== Os01g0839700 (E2 ubiquitin-conjugating enzyme), Oryza sativa ==

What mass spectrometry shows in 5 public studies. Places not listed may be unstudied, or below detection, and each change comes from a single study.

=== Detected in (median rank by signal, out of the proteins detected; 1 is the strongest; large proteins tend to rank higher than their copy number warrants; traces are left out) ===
shoot (Oryza sativa with Rhizoctonia solani) | no. 1300 of 4300 (1 study)
shoot | no. 1300 of 4300 (1 study)
cultured cells | no. 1100 of 1900 (1 study)
seedling | no. 2100 of 4200 (1 study)
leaf | no. 3100 of 7700 (2 studies, 2800 to 3500)
seed | no. 3300 of 6000 (1 study)

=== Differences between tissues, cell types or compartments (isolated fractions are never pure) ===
Oryza sativa | seed vs leaf | 1.5× lower (n=3)